Rps24 (Small ribosomal subunit protein eS24) in Rattus norvegicus [P62850]

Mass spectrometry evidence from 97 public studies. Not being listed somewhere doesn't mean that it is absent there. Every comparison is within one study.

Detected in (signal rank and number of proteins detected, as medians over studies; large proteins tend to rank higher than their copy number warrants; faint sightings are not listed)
• cultured neuronal cells  rank 200 of 6300 (1 study)
• INS-1 cells  rank 260 of 5000 (1 study)
• submandibular gland  rank 250 of 4700 (1 study)
• thymus  rank 300 of 3800 (1 study)
• primary hepatocytes  rank 230 of 2200 (1 study)
• INS-1E cells  rank 390 of 6300 (2 studies, 100 to 670)
• RCS cells  rank 300 of 3400 (1 study)
• prostate  rank 320 of 3900 (1 study)
• ovary  rank 340 of 2400 (1 study)
• atrial cardiomyocytes  rank 510 of 4400 (1 study)
• blood  rank 290 of 1400 (1 study)
• INS-1 832/13 cells  rank 440 of 3200 (1 study)
• glomerulus  rank 620 of 6200 (1 study)
• heart primordium  rank 680 of 7200 (1 study)
• Sertoli cells  rank 580 of 4400 (1 study)
• PC12 cells  rank 550 of 3600 (3 studies, 440 to 720)
• biotube graft  rank 370 of 1600 (1 study)
• bone marrow mesenchymal stromal cells  rank 840 of 7300 (1 study)
• astrocytes  rank 490 of 2200 (2 studies, 360 to 610)
• kidney tubules  rank 800 of 5900 (1 study)
• spermatids  rank 750 of 4200 (1 study)
• spleen  rank 590 of 2600 (1 study)
• lateral septum  rank 720 of 3800 (1 study)
• liver  rank 630 of 2800 (13 studies, middle half 590 to 860)
• primitive heart tube  rank 1000 of 7100 (1 study)
• spermatocytes  rank 800 of 4300 (1 study)
• skeletal muscle  rank 620 of 2600 (2 studies, 520 to 720)
• cardiac fibroblasts  rank 660 of 2800 (1 study)
• lung  rank 900 of 5100 (3 studies, 790 to 6800)
• cerebral cortex  rank 870 of 3900 (1 study)
• NR8383 cells  rank 860 of 3700 (2 studies, 540 to 1200)
• right ventricle  rank 1100 of 5300 (1 study)
• testis  rank 810 of 3000 (4 studies, 580 to 940)
• periodontal ligament  rank 360 of 600 (1 study)
• NR8383 macrophages  rank 550 of 1300 (1 study)
• left ventricle  rank 1200 of 5400 (1 study)
• ependymal cells  rank 540 of 1100 (1 study)
• kidney  rank 1000 of 4000 (6 studies, 660 to 1400)
• cardiomyocytes  rank 980 of 3500 (4 studies, 570 to 1200)
• medial prefrontal cortex  rank 1100 of 4500 (1 study)
• right atrium  rank 1300 of 5700 (1 study)
• left atrium  rank 1300 of 5600 (1 study)
• heart  rank 1200 of 4200 (9 studies, middle half 900 to 1300)
• cardiomyocyte-neuron co-culture  rank 970 of 2500 (1 study)
• neurointermediate lobe of pituitary  rank 1700 of 7400 (2 studies, 1300 to 2100)
• spinal dorsal horn  rank 840 of 1700 (1 study)
• oligodendrocyte precursor cells  rank 1200 of 3400 (1 study)
• cortical neurons  rank 1300 of 3300 (2 studies, 720 to 1900)
• colon  rank 1000 of 1800 (1 study)
• heart ventricle  rank 1200 of 2100 (1 study)
• hippocampus  rank 1800 of 4800 (7 studies, 400 to 2100)
• brain  rank 1400 of 2800 (7 studies, 980 to 2200)
• nucleus accumbens  rank 2200 of 5900 (2 studies, 1200 to 3200)
• visual cortex  rank 1300 of 1900 (1 study)
• frontal cortex  rank 2200 of 5800 (2 studies, 2000 to 2400)
• neocortex  rank 1800 of 3300 (1 study)
• medial amygdala  rank 2100 of 4500 (1 study)
• spinal cord  rank 2500 of 5500 (4 studies, 710 to 5000)
• cerebellum molecular layer  rank 2500 of 5100 (1 study)
• heart left ventricle  rank 2200 of 3300 (3 studies, 1900 to 2200)
• cerebellar white matter  rank 3000 of 4900 (1 study)
• trigeminal ganglion  rank 3000 of 4800 (1 study)

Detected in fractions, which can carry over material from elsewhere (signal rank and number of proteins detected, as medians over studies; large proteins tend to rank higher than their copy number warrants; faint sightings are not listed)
• liver, microsomes  rank 7 of 5400 (1 study)
• INS-1E cells, membranes  rank 76 of 9300 (1 study)
• INS-1E cells, nucleus  rank 140 of 9300 (1 study)
• INS-1E cells, cytoplasm  rank 270 of 6800 (1 study)
• spermatids, manchette  rank 330 of 1700 (1 study)
• right ventricle, mitochondria  rank 690 of 2500 (1 study)
• L6 myoblasts, membranes  rank 1400 of 6200 (1 study)

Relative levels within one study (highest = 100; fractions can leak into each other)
• liver 100, spleen 57, kidney 49, heart 47, down to brain 23
• fractions of INS-1E cells: nucleus 100, membranes 71, whole 56, cytoplasm 41

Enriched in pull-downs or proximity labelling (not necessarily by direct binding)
• Lys63-ubiquitin pull-down vs control pull-down — pull-downs from primary rat cortical neuron cultures — 13-fold (n=3)

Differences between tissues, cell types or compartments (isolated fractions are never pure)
• brain vs liver — Rattus norvegicus — 2.3-fold lower (n=3)
• cardiac fibroblasts vs cardiomyocytes — Rattus norvegicus — 1.9-fold higher (n=3)
• defect callus with scaffold vs contralateral bone, diabetic rats, 21 days — femoral bone tissue of rats — 1.7-fold higher (n=4)
• cytoplasm vs total lysate — Rattus norvegicus INS-1E cells — 2-fold lower (n=3)
• nucleus vs total lysate — Rattus norvegicus INS-1E cells — 1.6-fold higher (n=3)
• kidney vs liver — Rattus norvegicus — 1.7-fold lower (n=3)
• liver vs brain — Rattus norvegicus — 4.1-fold higher (n=8, technical repeats)
• lung vs kidney — Rattus norvegicus — 1.8-fold lower (n=4)
• skeletal muscle vs liver, both fresh frozen — Rattus norvegicus — 4.5-fold lower (n=4)
• testis vs liver, both fresh frozen — Rattus norvegicus — 1.8-fold lower (n=4)